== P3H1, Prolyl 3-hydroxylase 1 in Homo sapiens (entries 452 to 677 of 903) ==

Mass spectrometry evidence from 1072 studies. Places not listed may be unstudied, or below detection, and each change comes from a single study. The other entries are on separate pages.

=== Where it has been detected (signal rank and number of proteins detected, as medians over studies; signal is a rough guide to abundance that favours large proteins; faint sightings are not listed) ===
- Caco-2 cells (Homo sapiens with Severe acute respiratory syndrome coronavirus 2): rank 2600 of 6300 (2 studies, 2300 to 2900)
- SUIT-2 cells: rank 1700 of 2500 (1 study)
- SIG-M5 cells: rank 2500 of 5800 (1 study)
- MV4-11 cells: rank 2700 of 6700 (5 studies, 2700 to 3400)
- BT-474 cells: rank 2800 of 7300 (2 studies, 1700 to 4000)
- exocrine pancreas parenchyma: rank 1700 of 2500 (1 study)
- platelets: rank 2000 of 3500 (4 studies, 1300 to 2700)
- ChiPS4 cells: rank 2100 of 3900 (1 study)
- LNCaP AI cells: rank 2800 of 6700 (1 study)
- JJN-3 cells: rank 3100 of 8400 (1 study)
- CD34+ bone marrow cells: rank 2200 of 4100 (1 study)
- A549 cells: rank 2700 of 6500 (23 studies, middle half 2200 to 2900)
- bronchial epithelial cells: rank 2500 of 5500 (1 study)
- colorectal tumor: rank 2400 of 5100 (4 studies, 1900 to 2700)
- lung tumor: rank 2300 of 4700 (5 studies, 1300 to 3800)
- A549 cells (Homo sapiens with Human adenovirus C serotype 5): rank 2500 of 5600 (1 study)
- SW1990 cells: rank 2800 of 7000 (1 study)
- subcutaneous adipose tissue: rank 2400 of 4800 (2 studies, 2300 to 2500)
- MKL-1 cells (Homo sapiens with Merkel cell polyomavirus): rank 2100 of 3900 (1 study)
- MEL202 R625G-DEG cells: rank 3000 of 7900 (1 study)
- HCT116 cells: rank 2700 of 6000 (23 studies, middle half 2200 to 3100)
- RMG-1 cells: rank 1700 of 2500 (1 study)
- HT-29 cells: rank 3100 of 8300 (4 studies, 2600 to 5100)
- iPSC-derived cardiomyocyte differentiation culture: rank 2300 of 4400 (1 study)
- N/TERT keratinocytes: rank 2400 of 4700 (1 study)
- gastric cancer cell lines: rank 3000 of 7500 (1 study)
- SeAx cells: rank 2000 of 3500 (1 study)
- visceral adipose tissue: rank 1700 of 2500 (1 study)
- cultured breast cell line: rank 2900 of 6900 (1 study)
- Jurkat cells: rank 3000 of 7500 (8 studies, middle half 2800 to 3500)
- CaOV3 cells: rank 2500 of 5000 (1 study)
- HEK293A cells: rank 2300 of 4400 (1 study)
- heart: rank 2300 of 4200 (1 study)
- hESC-derived organoids: rank 3000 of 7200 (1 study)
- HFF cells infected with parasites (Toxoplasma gondii with Homo sapiens): rank 2200 of 4000 (1 study)
- SK-N-BE(2) cells (Homo sapiens with Human alphaherpesvirus 3): rank 2600 of 5600 (1 study)
- differentiated neural progenitor cells: rank 2700 of 5900 (1 study)
- keratinocytes: rank 2200 of 4000 (5 studies, 1600 to 2300)
- mobilized peripheral blood CD34+ cells: rank 3200 of 8300 (1 study)
- liver metastasis: rank 3000 of 7000 (1 study)
- MUTZ-3 cells: rank 2300 of 4200 (1 study)
- Huh-7 Lunet cells: rank 1900 of 2700 (1 study)
- iPSC-derived microglia: rank 2900 of 6700 (2 studies, 2400 to 3500)
- stem cell-derived islets: rank 2500 of 4700 (1 study)
- A549-hACE2 cells: rank 2900 of 6700 (1 study)
- endometrium: rank 2300 of 4000 (1 study)
- LNCaP cells: rank 2800 of 6100 (6 studies, 2000 to 4100)
- craniopharyngioma: rank 2200 of 3600 (1 study)
- organotypic epidermis: rank 3000 of 6700 (1 study)
- NCI-H660 cells: rank 3500 of 9500 (1 study)
- intestinal epithelial cell monolayers: rank 2700 of 5500 (1 study)
- MDA-MB-231-LM2 cells: rank 2700 of 5600 (1 study)
- DU145 cells: rank 2900 of 6200 (2 studies, 2800 to 2900)
- Calu-3 cells: rank 3100 of 7400 (2 studies, 2100 to 4200)
- AGS cells: rank 2900 of 6500 (2 studies, 2300 to 3600)
- MCF10A cells: rank 3000 of 6800 (6 studies, 890 to 3800)
- ABC-1 cells: rank 2100 of 3300 (1 study)
- H4 neuroglioma cells: rank 2200 of 3500 (1 study)
- bronchial epithelial cells (Homo sapiens with Severe acute respiratory syndrome coronavirus 2): rank 2700 of 5400 (1 study)
- HGEK-16 gingival keratinocytes (Homo sapiens with Aggregatibacter aphrophilus with Aggregatibacter actinomycetemcomitans): rank 2100 of 3300 (1 study)
- pancreas: rank 3000 of 6400 (2 studies, 2300 to 3600)
- bronchial epithelial cells (Homo sapiens with Severe acute respiratory syndrome-related coronavirus): rank 2700 of 5400 (1 study)
- cortical organoids: rank 2600 of 4800 (1 study)
- HGEK-16 gingival keratinocytes (Homo sapiens with Aggregatibacter aphrophilus): rank 2100 of 3300 (1 study)
- hepatocytes: rank 2700 of 5100 (3 studies, 1800 to 3400)
- meninges: rank 2100 of 3100 (1 study)
- HGEK-16 gingival keratinocytes: rank 2100 of 3100 (1 study)
- A549-hACE2 cells (Homo sapiens with Severe acute respiratory syndrome coronavirus 2): rank 3100 of 6700 (1 study)
- limbal epithelial stem cells: rank 2400 of 4100 (1 study)
- ES-2 cells: rank 2600 of 4800 (1 study)
- MDA-MB-468 cells: rank 2900 of 6200 (4 studies, 1800 to 3200)
- kidney organoids: rank 2300 of 3800 (2 studies, 2300 to 2400)
- medulloblastoma: rank 3300 of 7700 (2 studies, 2300 to 4300)
- SEM cells: rank 3400 of 8100 (1 study)
- K029A cells: rank 3100 of 6600 (1 study)
- renal proximal tubular epithelial cells: rank 3300 of 7500 (1 study)
- hematopoietic stem cells: rank 2200 of 3500 (1 study)
- hepatocyte spheroids: rank 2300 of 3700 (1 study)
- skin tumor: rank 3100 of 6500 (1 study)
- lung adenocarcinoma cells: rank 3200 of 7100 (2 studies, 2000 to 4400)
- brain organoids (Homo sapiens with Oropouche virus): rank 2800 of 5200 (1 study)
- KM12L4a cells: rank 2900 of 5600 (1 study)
- renal proximal tubular epithelial cells (Homo sapiens with BK polyomavirus): rank 3300 of 7500 (1 study)
- rectal cancer: rank 2400 of 4000 (1 study)
- Calu-3 cells (Homo sapiens with Severe acute respiratory syndrome coronavirus 2): rank 3400 of 7400 (3 studies, 2400 to 4200)
- ACHN cells: rank 2300 of 3400 (1 study)
- MCF-7 cells: rank 3300 of 7300 (12 studies, middle half 2900 to 4200)
- trophectoderm-like cells: rank 3600 of 8600 (1 study)
- OVCAR-8 cells: rank 3100 of 6000 (1 study)
- C3A cells: rank 2300 of 3400 (1 study)
- cardiac organoids: rank 2900 of 5200 (2 studies, 2500 to 3200)
- diffuse intrinsic pontine glioma cells: rank 2300 of 3300 (1 study)
- vertebra: rank 3000 of 5700 (1 study)
- T cells: rank 2600 of 4400 (1 study)
- LGG275 astrocytoma cells: rank 2900 of 5300 (1 study)
- NLF cells: rank 2400 of 3600 (1 study)
- blood: rank 2400 of 3400 (1 study)
- pelvis: rank 3000 of 5400 (1 study)
- BE(2)-C cells: rank 3500 of 7400 (1 study)
- SCaBER cells: rank 3000 of 5400 (1 study)
- patient-derived glioblastoma cells: rank 2600 of 4100 (1 study)
- HaCaT cells: rank 3900 of 9000 (2 studies)
- RC-K8 cells: rank 3700 of 7800 (1 study)
- liver: rank 2900 of 4900 (13 studies, middle half 2500 to 3300)
- MAST109 cells: rank 3900 of 8700 (1 study)
- CD4+ CAR-T cells: rank 3000 of 5100 (1 study)
- intracellular in epithelial cells (Pseudomonas aeruginosa with Homo sapiens): rank 2700 of 4200 (1 study)
- SW480 cells: rank 3500 of 6900 (7 studies, 1800 to 4500)
- prostate cancer cells: rank 4100 of 9600 (1 study)
- Ramos cells: rank 3100 of 5500 (2 studies, 3100 to 3200)
- primary hepatocytes: rank 3100 of 5400 (2 studies, 3000 to 3200)
- NALM-6 cells: rank 3800 of 8100 (1 study)
- KCNR cells: rank 4000 of 8700 (1 study)
- kidney: rank 3200 of 5400 (2 studies, 2300 to 4000)
- SD-1 cells: rank 3300 of 5700 (1 study)
- CD4+ T cells: rank 3800 of 7700 (2 studies, 2500 to 5200)
- pancreatic islets: rank 3600 of 6900 (1 study)
- colorectal cancer organoids: rank 3500 of 6300 (2 studies, 2900 to 4000)
- low-grade serous ovarian carcinoma cell lines: rank 3300 of 5500 (1 study)
- OCI-Ly1 cells: rank 3900 of 7900 (1 study)
- prostate cancer organoids: rank 3700 of 7100 (1 study)
- LP-1 cells: rank 4000 of 8100 (1 study)
- KM12SM cells: rank 3700 of 6700 (1 study)
- A549 cells (Homo sapiens with Simian adenovirus Y25 with Severe acute respiratory syndrome coronavirus 2): rank 3600 of 6400 (1 study)
- KM12C cells: rank 3700 of 6800 (1 study)
- A549-ACE2 cells: rank 3400 of 5700 (3 studies, 1800 to 3800)
- A549-ACE2 cells (Homo sapiens with Severe acute respiratory syndrome coronavirus 2): rank 3400 of 5700 (3 studies, 1800 to 3900)
- NCI-H929 cells: rank 4200 of 8500 (1 study)
- LS174T cells: rank 3500 of 6000 (1 study)
- A549-ACE2 cells (Homo sapiens with Severe acute respiratory syndrome-related coronavirus): rank 3400 of 5700 (1 study)
- MM.1S cells: rank 3800 of 6900 (4 studies, 1500 to 4500)
- CD8+ CAR-T cells: rank 3700 of 6400 (1 study)
- urinary bladder: rank 3100 of 4600 (1 study)
- VCaP cells: rank 3900 of 7100 (1 study)
- SK-N-BE(2)-C cells: rank 3200 of 4700 (1 study)
- double-positive cells: rank 3600 of 5800 (1 study)
- luminal progenitor cells: rank 3600 of 5800 (1 study)
- medulloblastoma tumor: rank 4400 of 8300 (1 study)
- colon mucosa: rank 3400 of 4900 (1 study)
- kidney cortex: rank 3900 of 6200 (1 study)
- RPMI-8226 cells: rank 3900 of 6200 (2 studies, 2700 to 5200)
- SNU-C5 cells (Homo sapiens with Escherichia coli): rank 4900 of 9100 (1 study)
- SW620 cells: rank 4200 of 6800 (3 studies, 1800 to 4200)
- HMy2.C1R cells: rank 4500 of 7700 (1 study)
- NCI-H292 cells: rank 4000 of 6000 (1 study)
- iPSC-derived dopaminergic neurons: rank 4800 of 8800 (1 study)
- neurons: rank 4000 of 5800 (1 study)
- kidney tubulointerstitium: rank 4300 of 6800 (1 study)
- myocardium: rank 4100 of 6000 (1 study)
- exocrine pancreas: rank 4300 of 6700 (1 study)
- H441 cells: rank 4700 of 7700 (2 studies, 4300 to 5000)
- iPSC-derived neuronal cells: rank 4600 of 7600 (1 study)
- SNU-C5 cells: rank 4800 of 8000 (1 study)
- MOLT-4 cells: rank 4200 of 6100 (1 study)
- GP2d cells: rank 4300 of 6200 (1 study)
- urothelial cells: rank 4800 of 7500 (1 study)
- urothelial cells (Homo sapiens with BK polyomavirus): rank 4800 of 7500 (1 study)
- skin organoid epidermis: rank 4700 of 7100 (1 study)
- SW1463 cells: rank 5300 of 8600 (1 study)
- MCF7 and T47D cells: rank 5000 of 7400 (1 study)
- OPM-2 cells: rank 5300 of 8100 (1 study)

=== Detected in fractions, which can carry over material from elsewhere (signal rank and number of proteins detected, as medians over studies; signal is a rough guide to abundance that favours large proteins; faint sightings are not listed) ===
- bone marrow mesenchymal stromal cells, culture medium: rank 120 of 1900 (1 study)
- stem cells from human exfoliated deciduous teeth, culture medium: rank 130 of 2100 (1 study)
- dental pulp stem cells, culture medium: rank 160 of 2300 (1 study)
- HEK293T cells, SEC61b-positive ER membrane vesicles: rank 140 of 1700 (1 study)
- fibroblasts, mitochondria-enriched membranes: rank 220 of 3100 (1 study)
- metastatic melanoma tissue, extracellular vesicles: rank 310 of 6000 (1 study)
- HEK293T cells, gel filtration complex fractions: rank 160 of 1500 (1 study)
- HEK293T cells, REEP5-positive ER membrane vesicles: rank 270 of 3700 (1 study)
- glioblastoma cells, mitochondria-associated membranes: rank 380 of 7500 (1 study)
- fibroblasts, nucleus (Homo sapiens with Murine respirovirus): rank 420 of 6600 (1 study)
- fibroblasts, nucleus: rank 430 of 6600 (1 study)
- engineered vascular tissue, ECM-enriched extract (guanidine): rank 480 of 7800 (1 study)
- fibroblasts, organelles: rank 450 of 6700 (1 study)
- fibroblasts, organelles (Homo sapiens with Murine respirovirus): rank 460 of 6700 (1 study)
- pancreatic cells, culture medium: rank 110 of 370 (1 study)
- adipocytes, mitochondria: rank 260 of 2000 (1 study)
- MDA-MB-231 cells, membranes: rank 380 of 4300 (1 study)
- IMR-90 cells, soluble fraction: rank 510 of 7100 (1 study)
- fibroblasts, mitochondria: rank 290 of 2300 (1 study)
- engineered vascular tissue, soluble extract: rank 550 of 8100 (1 study)
- cancer-associated fibroblasts, culture medium: rank 410 of 4100 (1 study)
- HEK293T cells, culture medium: rank 270 of 1600 (1 study)
- adipocytes, culture medium: rank 290 of 1600 (1 study)
- U2OS cells, mitochondria: rank 340 of 2100 (1 study)
- foreskin fibroblasts, cytoplasm: rank 580 of 5900 (1 study)
- trophectoderm stem cells, cell surface: rank 250 of 1000 (1 study)
- umbilical vein endothelial cells, mitochondria: rank 430 of 2900 (1 study)
- ASC52telo cells, extracellular vesicles: rank 500 of 3700 (1 study)
- mesenchymal stromal cells, extracellular vesicles: rank 380 of 2200 (1 study)
- HEK293F cells, microsomes: rank 520 of 3500 (1 study)
- breast fibroblasts, extracellular vesicles: rank 320 of 1100 (1 study)
- WI-26 fibroblasts, culture medium: rank 420 of 2000 (1 study)
- THP-1 macrophages, lipid droplets: rank 390 of 1600 (1 study)
- HEK293T cells, lysosomes: rank 510 of 2600 (1 study)
- umbilical vein endothelial cells, mitochondria (Homo sapiens with Acinetobacter baumannii): rank 520 of 2600 (1 study)
- virions (Human betaherpesvirus 5 with Homo sapiens): rank 490 of 2300 (2 studies, 380 to 610)
- pancreatic stellate cells, culture medium: rank 500 of 2100 (1 study)
- IMR-90 cells, insoluble fraction: rank 950 of 7300 (1 study)
- HUVEC, culture medium: rank 640 of 3100 (1 study)
- PC-3 cells, membranes: rank 790 of 4600 (1 study)
- induced pluripotent stem cells, mitochondria-enriched membranes: rank 670 of 3300 (1 study)
- HEK293 cells, mitochondria: rank 840 of 5200 (4 studies, 510 to 860)
- SUIT-2 cells, culture medium: rank 510 of 1900 (1 study)
- K562 cells, mitochondria: rank 660 of 3100 (1 study)
- PANC-1 cells, culture medium: rank 540 of 2000 (2 studies, 260 to 810)
- MIA PaCa-2 cells, culture medium: rank 510 of 1900 (2 studies, 330 to 700)
- MDA-MB-231 cells, culture medium: rank 640 of 2800 (2 studies, 560 to 720)
- 3D bone model, culture medium: rank 590 of 2300 (1 study)
- NCCIT cells, membranes: rank 730 of 3400 (1 study)
- K562 cells, mitochondria soluble fraction: rank 590 of 2200 (1 study)
- vascular smooth muscle cells, extracellular vesicles: rank 790 of 3900 (1 study)
- N/TERT keratinocytes, cell surface: rank 680 of 2800 (1 study)
- lung cancer cell lines, culture medium: rank 880 of 4100 (1 study)
- HEK293F cells, cytoplasm: rank 1000 of 5700 (1 study)
- retinal pigment epithelium, mitochondria-enriched fraction: rank 880 of 4100 (1 study)
- U2OS cells, mitochondria-enriched membranes: rank 880 of 3900 (1 study)
- HEK293T cells, microsomes: rank 1100 of 6400 (1 study)
- U2OS cells, mitochondrial membranes: rank 860 of 3600 (1 study)
- HEK293T cells, mitochondria: rank 790 of 2900 (1 study)
- colorectal cancer cell lines, culture medium: rank 1000 of 4100 (1 study)
- K562 cells, lysosomal insoluble fraction: rank 970 of 3600 (1 study)
- HEK293F cells, nucleus: rank 1200 of 5100 (1 study)
- HEK293T cells, extracellular vesicles: rank 1100 of 4200 (1 study)
- iPSC-derived cardiac fibroblast matrix, decellularized extracellular matrix: rank 1400 of 5700 (1 study)
- pancreatic cancer cell lines, culture medium: rank 1200 of 4100 (1 study)